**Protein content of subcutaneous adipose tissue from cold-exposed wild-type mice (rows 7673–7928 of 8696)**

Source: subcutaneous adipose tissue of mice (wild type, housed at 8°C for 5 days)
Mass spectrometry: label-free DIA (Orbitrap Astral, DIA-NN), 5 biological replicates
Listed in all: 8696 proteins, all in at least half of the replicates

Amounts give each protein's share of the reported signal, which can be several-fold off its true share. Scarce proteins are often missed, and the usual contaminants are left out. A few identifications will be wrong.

{"rank": 7673, "gene_name": "Chd1l", "amount (ppm)": 0.12}
{"rank": 7674, "gene_name": "St3gal1", "amount (ppm)": 0.12}
{"rank": 7675, "gene_name": "Cpe", "amount (ppm)": 0.12}
{"rank": 7676, "gene_name": "Kdm6a", "amount (ppm)": 0.12}
{"rank": 7677, "gene_name": "Cyp2c23", "amount (ppm)": 0.12}
{"rank": 7678, "gene_name": "Prg4", "amount (ppm)": 0.12}
{"rank": 7679, "gene_name": "Setd2", "amount (ppm)": 0.12}
{"rank": 7680, "gene_name": "Mlh1", "amount (ppm)": 0.12}
{"rank": 7681, "gene_name": "Ubr7", "amount (ppm)": 0.12}
{"rank": 7682, "gene_name": "Gtf2h4", "amount (ppm)": 0.12}
{"rank": 7683, "gene_name": "Ajuba", "amount (ppm)": 0.12}
{"rank": 7684, "gene_name": "Ahdc1", "amount (ppm)": 0.12}
{"rank": 7685, "gene_name": "Elk4", "amount (ppm)": 0.12}
{"rank": 7686, "gene_name": "Rce1", "amount (ppm)": 0.12}
{"rank": 7687, "gene_name": "Abraxas1", "amount (ppm)": 0.12}
{"rank": 7688, "gene_name": "Pacc1", "amount (ppm)": 0.12}
{"rank": 7689, "gene_name": "Kdm5c", "amount (ppm)": 0.12}
{"rank": 7690, "gene_name": "Elf2", "amount (ppm)": 0.12}
{"rank": 7691, "gene_name": "Leng9", "amount (ppm)": 0.12}
{"rank": 7692, "gene_name": "Commd8", "amount (ppm)": 0.12}
{"rank": 7693, "gene_name": "Cep78", "amount (ppm)": 0.11}
{"rank": 7694, "gene_name": "Rhbdd3", "amount (ppm)": 0.11}
{"rank": 7695, "gene_name": "Slc16a12", "amount (ppm)": 0.11}
{"rank": 7696, "gene_name": "Pias1", "amount (ppm)": 0.11}
{"rank": 7697, "gene_name": "Uxs1", "amount (ppm)": 0.11}
{"rank": 7698, "gene_name": "Dgkq", "amount (ppm)": 0.11}
{"rank": 7699, "gene_name": "Efs", "amount (ppm)": 0.11}
{"rank": 7700, "gene_name": "Arsk", "amount (ppm)": 0.11}
{"rank": 7701, "gene_name": "Arhgap22", "amount (ppm)": 0.11}
{"rank": 7702, "gene_name": "Arid4a", "amount (ppm)": 0.11}
{"rank": 7703, "gene_name": "Med17", "amount (ppm)": 0.11}
{"rank": 7704, "gene_name": "Actr5", "amount (ppm)": 0.11}
{"rank": 7705, "gene_name": "Pak1", "amount (ppm)": 0.11}
{"rank": 7706, "gene_name": "Arl14ep", "amount (ppm)": 0.11}
{"rank": 7707, "gene_name": "Shkbp1", "amount (ppm)": 0.11}
{"rank": 7708, "gene_name": "Qpct", "amount (ppm)": 0.11}
{"rank": 7709, "gene_name": "Ednra", "amount (ppm)": 0.11}
{"rank": 7710, "gene_name": "Rnaseh2a", "amount (ppm)": 0.11}
{"rank": 7711, "gene_name": "Fmn1", "amount (ppm)": 0.11}
{"rank": 7712, "gene_name": "Top1mt", "amount (ppm)": 0.11}
{"rank": 7713, "gene_name": "Il34", "amount (ppm)": 0.11}
{"rank": 7714, "gene_name": "Mr1", "amount (ppm)": 0.11}
{"rank": 7715, "gene_name": "Scarf2", "amount (ppm)": 0.11}
{"rank": 7716, "gene_name": "Senp8", "amount (ppm)": 0.11}
{"rank": 7717, "gene_name": "Mmp19", "amount (ppm)": 0.11}
{"rank": 7718, "gene_name": "Ctsw", "amount (ppm)": 0.11}
{"rank": 7719, "gene_name": "Eri1", "amount (ppm)": 0.11}
{"rank": 7720, "gene_name": "Dlg5", "amount (ppm)": 0.11}
{"rank": 7721, "gene_name": "Sh2b3", "amount (ppm)": 0.11}
{"rank": 7722, "gene_name": "Wdr46", "amount (ppm)": 0.11}
{"rank": 7723, "gene_name": "Cmss1", "amount (ppm)": 0.11}
{"rank": 7724, "gene_name": "Ggact", "amount (ppm)": 0.11}
{"rank": 7725, "gene_name": "Smg5", "amount (ppm)": 0.11}
{"rank": 7726, "gene_name": "Fat4", "amount (ppm)": 0.11}
{"rank": 7727, "gene_name": "Elk3", "amount (ppm)": 0.11}
{"rank": 7728, "gene_name": "Ttc17", "amount (ppm)": 0.11}
{"rank": 7729, "gene_name": "Foxk2", "amount (ppm)": 0.11}
{"rank": 7730, "gene_name": "Faah", "amount (ppm)": 0.11}
{"rank": 7731, "gene_name": "Klhl26", "amount (ppm)": 0.11}
{"rank": 7732, "gene_name": "Gng10", "amount (ppm)": 0.11}
{"rank": 7733, "gene_name": "Atp13a3", "amount (ppm)": 0.11}
{"rank": 7734, "gene_name": "Churc1", "amount (ppm)": 0.11}
{"rank": 7735, "gene_name": "Steep1", "amount (ppm)": 0.11}
{"rank": 7736, "gene_name": "Mblac1", "amount (ppm)": 0.11}
{"rank": 7737, "gene_name": "Ltbp1", "amount (ppm)": 0.11}
{"rank": 7738, "gene_name": "Ikzf1", "amount (ppm)": 0.11}
{"rank": 7739, "gene_name": "Kcna2", "amount (ppm)": 0.11}
{"rank": 7740, "gene_name": "Rtp3", "amount (ppm)": 0.11}
{"rank": 7741, "gene_name": "Q91WD4", "amount (ppm)": 0.11}
{"rank": 7742, "gene_name": "Rprd1a", "amount (ppm)": 0.11}
{"rank": 7743, "gene_name": "Tgfbr1", "amount (ppm)": 0.11}
{"rank": 7744, "gene_name": "Znf706", "amount (ppm)": 0.11}
{"rank": 7745, "gene_name": "Ten1", "amount (ppm)": 0.11}
{"rank": 7746, "gene_name": "Rxylt1", "amount (ppm)": 0.11}
{"rank": 7747, "gene_name": "Sema6d", "amount (ppm)": 0.11}
{"rank": 7748, "gene_name": "Mast3", "amount (ppm)": 0.11}
{"rank": 7749, "gene_name": "Nudt15", "amount (ppm)": 0.11}
{"rank": 7750, "gene_name": "Foxo1", "amount (ppm)": 0.11}
{"rank": 7751, "gene_name": "Gpr155", "amount (ppm)": 0.1}
{"rank": 7752, "gene_name": "Map2", "amount (ppm)": 0.1}
{"rank": 7753, "gene_name": "Mob3b", "amount (ppm)": 0.1}
{"rank": 7754, "gene_name": "Ift27", "amount (ppm)": 0.1}
{"rank": 7755, "gene_name": "Wdr75", "amount (ppm)": 0.1}
{"rank": 7756, "gene_name": "Capn15", "amount (ppm)": 0.1}
{"rank": 7757, "gene_name": "Arvcf", "amount (ppm)": 0.1}
{"rank": 7758, "gene_name": "Lpin2", "amount (ppm)": 0.1}
{"rank": 7759, "gene_name": "Tlr4", "amount (ppm)": 0.1}
{"rank": 7760, "gene_name": "Senp1", "amount (ppm)": 0.1}
{"rank": 7761, "gene_name": "Arid2", "amount (ppm)": 0.1}
{"rank": 7762, "gene_name": "Il10rb", "amount (ppm)": 0.1}
{"rank": 7763, "gene_name": "Ubqln4", "amount (ppm)": 0.1}
{"rank": 7764, "gene_name": "Polr1e", "amount (ppm)": 0.1}
{"rank": 7765, "gene_name": "Dapp1", "amount (ppm)": 0.1}
{"rank": 7766, "gene_name": "Ubn1", "amount (ppm)": 0.1}
{"rank": 7767, "gene_name": "Ag2", "amount (ppm)": 0.1}
{"rank": 7768, "gene_name": "Tifa", "amount (ppm)": 0.1}
{"rank": 7769, "gene_name": "Cpxm2", "amount (ppm)": 0.1}
{"rank": 7770, "gene_name": "Fabp7", "amount (ppm)": 0.1}
{"rank": 7771, "gene_name": "Cep41", "amount (ppm)": 0.1}
{"rank": 7772, "gene_name": "Adgrg2", "amount (ppm)": 0.1}
{"rank": 7773, "gene_name": "Trdmt1", "amount (ppm)": 0.1}
{"rank": 7774, "gene_name": "Tlr5", "amount (ppm)": 0.1}
{"rank": 7775, "gene_name": "Nbr1", "amount (ppm)": 0.1}
{"rank": 7776, "gene_name": "Tbp", "amount (ppm)": 0.099}
{"rank": 7777, "gene_name": "Mettl6", "amount (ppm)": 0.099}
{"rank": 7778, "gene_name": "Mfng", "amount (ppm)": 0.099}
{"rank": 7779, "gene_name": "Ints14", "amount (ppm)": 0.099}
{"rank": 7780, "gene_name": "Sufu", "amount (ppm)": 0.099}
{"rank": 7781, "gene_name": "Rrp8", "amount (ppm)": 0.098}
{"rank": 7782, "gene_name": "Ldb1", "amount (ppm)": 0.098}
{"rank": 7783, "gene_name": "Gca", "amount (ppm)": 0.098}
{"rank": 7784, "gene_name": "Tti2", "amount (ppm)": 0.098}
{"rank": 7785, "gene_name": "Nop14", "amount (ppm)": 0.098}
{"rank": 7786, "gene_name": "Znf740", "amount (ppm)": 0.098}
{"rank": 7787, "gene_name": "Max", "amount (ppm)": 0.098}
{"rank": 7788, "gene_name": "Q5EBG8", "amount (ppm)": 0.097}
{"rank": 7789, "gene_name": "Hsf1", "amount (ppm)": 0.097}
{"rank": 7790, "gene_name": "Relb", "amount (ppm)": 0.097}
{"rank": 7791, "gene_name": "Fhip2b", "amount (ppm)": 0.097}
{"rank": 7792, "gene_name": "Gtpbp2", "amount (ppm)": 0.096}
{"rank": 7793, "gene_name": "Kel", "amount (ppm)": 0.096}
{"rank": 7794, "gene_name": "Nol10", "amount (ppm)": 0.096}
{"rank": 7795, "gene_name": "Sys1", "amount (ppm)": 0.096}
{"rank": 7796, "gene_name": "Tsc22d1", "amount (ppm)": 0.095}
{"rank": 7797, "gene_name": "Shoc1", "amount (ppm)": 0.095}
{"rank": 7798, "gene_name": "Cdon", "amount (ppm)": 0.095}
{"rank": 7799, "gene_name": "Rpp38", "amount (ppm)": 0.095}
{"rank": 7800, "gene_name": "Il1r1", "amount (ppm)": 0.095}
{"rank": 7801, "gene_name": "Lrig1", "amount (ppm)": 0.095}
{"rank": 7802, "gene_name": "Med6", "amount (ppm)": 0.095}
{"rank": 7803, "gene_name": "Tcim", "amount (ppm)": 0.094}
{"rank": 7804, "gene_name": "Paqr7", "amount (ppm)": 0.094}
{"rank": 7805, "gene_name": "Blzf1", "amount (ppm)": 0.094}
{"rank": 7806, "gene_name": "Arl5b", "amount (ppm)": 0.094}
{"rank": 7807, "gene_name": "P01662", "amount (ppm)": 0.094}
{"rank": 7808, "gene_name": "A4galt", "amount (ppm)": 0.094}
{"rank": 7809, "gene_name": "Tbc1d8", "amount (ppm)": 0.093}
{"rank": 7810, "gene_name": "Srxn1", "amount (ppm)": 0.093}
{"rank": 7811, "gene_name": "Nr2c1", "amount (ppm)": 0.093}
{"rank": 7812, "gene_name": "Ncaph", "amount (ppm)": 0.093}
{"rank": 7813, "gene_name": "Tdp1", "amount (ppm)": 0.093}
{"rank": 7814, "gene_name": "Slc12a6", "amount (ppm)": 0.093}
{"rank": 7815, "gene_name": "Ar", "amount (ppm)": 0.093}
{"rank": 7816, "gene_name": "Atrn", "amount (ppm)": 0.092}
{"rank": 7817, "gene_name": "Psen2", "amount (ppm)": 0.092}
{"rank": 7818, "gene_name": "Cyp2a5", "amount (ppm)": 0.092}
{"rank": 7819, "gene_name": "Sox18", "amount (ppm)": 0.092}
{"rank": 7820, "gene_name": "Ednrb", "amount (ppm)": 0.091}
{"rank": 7821, "gene_name": "Edrf1", "amount (ppm)": 0.091}
{"rank": 7822, "gene_name": "Shroom2", "amount (ppm)": 0.091}
{"rank": 7823, "gene_name": "Morc4", "amount (ppm)": 0.09}
{"rank": 7824, "gene_name": "Taf8", "amount (ppm)": 0.09}
{"rank": 7825, "gene_name": "Cdk20", "amount (ppm)": 0.09}
{"rank": 7826, "gene_name": "Nek4", "amount (ppm)": 0.09}
{"rank": 7827, "gene_name": "Sema4c", "amount (ppm)": 0.09}
{"rank": 7828, "gene_name": "Usp12", "amount (ppm)": 0.089}
{"rank": 7829, "gene_name": "Gcfc2", "amount (ppm)": 0.089}
{"rank": 7830, "gene_name": "Ccnd2", "amount (ppm)": 0.089}
{"rank": 7831, "gene_name": "Fhip1a", "amount (ppm)": 0.088}
{"rank": 7832, "gene_name": "Cyp39a1", "amount (ppm)": 0.088}
{"rank": 7833, "gene_name": "Tmem128", "amount (ppm)": 0.087}
{"rank": 7834, "gene_name": "Riok1", "amount (ppm)": 0.087}
{"rank": 7835, "gene_name": "Zdhhc21", "amount (ppm)": 0.087}
{"rank": 7836, "gene_name": "Eef1akmt4", "amount (ppm)": 0.087}
{"rank": 7837, "gene_name": "Lrrc45", "amount (ppm)": 0.087}
{"rank": 7838, "gene_name": "Itga8", "amount (ppm)": 0.086}
{"rank": 7839, "gene_name": "Herpud1", "amount (ppm)": 0.086}
{"rank": 7840, "gene_name": "Tymp", "amount (ppm)": 0.086}
{"rank": 7841, "gene_name": "L3mbtl3", "amount (ppm)": 0.086}
{"rank": 7842, "gene_name": "Sap30bp", "amount (ppm)": 0.086}
{"rank": 7843, "gene_name": "Tesk1", "amount (ppm)": 0.086}
{"rank": 7844, "gene_name": "Tut1", "amount (ppm)": 0.086}
{"rank": 7845, "gene_name": "Nudt17", "amount (ppm)": 0.085}
{"rank": 7846, "gene_name": "Tab2", "amount (ppm)": 0.085}
{"rank": 7847, "gene_name": "Eif1ad", "amount (ppm)": 0.085}
{"rank": 7848, "gene_name": "Amer1", "amount (ppm)": 0.085}
{"rank": 7849, "gene_name": "Irag2", "amount (ppm)": 0.085}
{"rank": 7850, "gene_name": "Thsd4", "amount (ppm)": 0.085}
{"rank": 7851, "gene_name": "Abca8a", "amount (ppm)": 0.084}
{"rank": 7852, "gene_name": "Dach1", "amount (ppm)": 0.084}
{"rank": 7853, "gene_name": "Med27", "amount (ppm)": 0.084}
{"rank": 7854, "gene_name": "Znf703", "amount (ppm)": 0.084}
{"rank": 7855, "gene_name": "Ppfibp2", "amount (ppm)": 0.084}
{"rank": 7856, "gene_name": "Custos", "amount (ppm)": 0.084}
{"rank": 7857, "gene_name": "Map4k1", "amount (ppm)": 0.084}
{"rank": 7858, "gene_name": "Kmt2e", "amount (ppm)": 0.084}
{"rank": 7859, "gene_name": "Fra10ac1", "amount (ppm)": 0.083}
{"rank": 7860, "gene_name": "Kiaa0319l", "amount (ppm)": 0.083}
{"rank": 7861, "gene_name": "Pard6b", "amount (ppm)": 0.083}
{"rank": 7862, "gene_name": "Chrdl1", "amount (ppm)": 0.083}
{"rank": 7863, "gene_name": "Nktr", "amount (ppm)": 0.083}
{"rank": 7864, "gene_name": "Armcx1", "amount (ppm)": 0.083}
{"rank": 7865, "gene_name": "Top2a", "amount (ppm)": 0.083}
{"rank": 7866, "gene_name": "Trim44", "amount (ppm)": 0.083}
{"rank": 7867, "gene_name": "Ebna1bp2", "amount (ppm)": 0.082}
{"rank": 7868, "gene_name": "Fdxacb1", "amount (ppm)": 0.082}
{"rank": 7869, "gene_name": "Gpn2", "amount (ppm)": 0.082}
{"rank": 7870, "gene_name": "Mark1", "amount (ppm)": 0.082}
{"rank": 7871, "gene_name": "Brd1", "amount (ppm)": 0.082}
{"rank": 7872, "gene_name": "Zdhhc4", "amount (ppm)": 0.081}
{"rank": 7873, "gene_name": "Sacs", "amount (ppm)": 0.081}
{"rank": 7874, "gene_name": "Abl2", "amount (ppm)": 0.081}
{"rank": 7875, "gene_name": "Whr1", "amount (ppm)": 0.081}
{"rank": 7876, "gene_name": "Zbtb7a", "amount (ppm)": 0.081}
{"rank": 7877, "gene_name": "Pja1", "amount (ppm)": 0.081}
{"rank": 7878, "gene_name": "Tmco4", "amount (ppm)": 0.08}
{"rank": 7879, "gene_name": "Col16a1", "amount (ppm)": 0.08}
{"rank": 7880, "gene_name": "Fastkd1", "amount (ppm)": 0.08}
{"rank": 7881, "gene_name": "Nsmce3", "amount (ppm)": 0.08}
{"rank": 7882, "gene_name": "Snx19", "amount (ppm)": 0.08}
{"rank": 7883, "gene_name": "Gorab", "amount (ppm)": 0.08}
{"rank": 7884, "gene_name": "Myzap", "amount (ppm)": 0.08}
{"rank": 7885, "gene_name": "Smdt1", "amount (ppm)": 0.079}
{"rank": 7886, "gene_name": "R3hdm2", "amount (ppm)": 0.079}
{"rank": 7887, "gene_name": "Rilpl2", "amount (ppm)": 0.079}
{"rank": 7888, "gene_name": "Myrip", "amount (ppm)": 0.079}
{"rank": 7889, "gene_name": "Ngrn", "amount (ppm)": 0.079}
{"rank": 7890, "gene_name": "Haus8", "amount (ppm)": 0.078}
{"rank": 7891, "gene_name": "Arhgap42", "amount (ppm)": 0.078}
{"rank": 7892, "gene_name": "Acnat1", "amount (ppm)": 0.078}
{"rank": 7893, "gene_name": "Trnau1ap", "amount (ppm)": 0.078}
{"rank": 7894, "gene_name": "Efcab14", "amount (ppm)": 0.078}
{"rank": 7895, "gene_name": "Strip2", "amount (ppm)": 0.078}
{"rank": 7896, "gene_name": "Sec16b", "amount (ppm)": 0.078}
{"rank": 7897, "gene_name": "Hid1", "amount (ppm)": 0.078}
{"rank": 7898, "gene_name": "Phf6", "amount (ppm)": 0.078}
{"rank": 7899, "gene_name": "Cass4", "amount (ppm)": 0.077}
{"rank": 7900, "gene_name": "Plekhb2", "amount (ppm)": 0.077}
{"rank": 7901, "gene_name": "Helz", "amount (ppm)": 0.077}
{"rank": 7902, "gene_name": "Zfand3", "amount (ppm)": 0.077}
{"rank": 7903, "gene_name": "Arl11", "amount (ppm)": 0.077}
{"rank": 7904, "gene_name": "Rnf216", "amount (ppm)": 0.077}
{"rank": 7905, "gene_name": "Trmt44", "amount (ppm)": 0.076}
{"rank": 7906, "gene_name": "Pcdh12", "amount (ppm)": 0.076}
{"rank": 7907, "gene_name": "Acot6", "amount (ppm)": 0.076}
{"rank": 7908, "gene_name": "Tmem263", "amount (ppm)": 0.076}
{"rank": 7909, "gene_name": "Nacc2", "amount (ppm)": 0.076}
{"rank": 7910, "gene_name": "Cmc4", "amount (ppm)": 0.076}
{"rank": 7911, "gene_name": "Large1", "amount (ppm)": 0.076}
{"rank": 7912, "gene_name": "Mnat1", "amount (ppm)": 0.075}
{"rank": 7913, "gene_name": "Cldn15", "amount (ppm)": 0.075}
{"rank": 7914, "gene_name": "Trim30a", "amount (ppm)": 0.075}
{"rank": 7915, "gene_name": "Klc3", "amount (ppm)": 0.075}
{"rank": 7916, "gene_name": "Enpp6", "amount (ppm)": 0.075}
{"rank": 7917, "gene_name": "Npm3", "amount (ppm)": 0.075}
{"rank": 7918, "gene_name": "Dtx3", "amount (ppm)": 0.075}
{"rank": 7919, "gene_name": "Gnaz", "amount (ppm)": 0.074}
{"rank": 7920, "gene_name": "Mzt2", "amount (ppm)": 0.074}
{"rank": 7921, "gene_name": "Cd200r1", "amount (ppm)": 0.074}
{"rank": 7922, "gene_name": "Smarcad1", "amount (ppm)": 0.074}
{"rank": 7923, "gene_name": "Crisp1", "amount (ppm)": 0.074}
{"rank": 7924, "gene_name": "Fnip1", "amount (ppm)": 0.074}
{"rank": 7925, "gene_name": "Itpripl2", "amount (ppm)": 0.074}
{"rank": 7926, "gene_name": "Larp6", "amount (ppm)": 0.073}
{"rank": 7927, "gene_name": "Rpp40", "amount (ppm)": 0.073}
{"rank": 7928, "gene_name": "Slc38a3", "amount (ppm)": 0.073}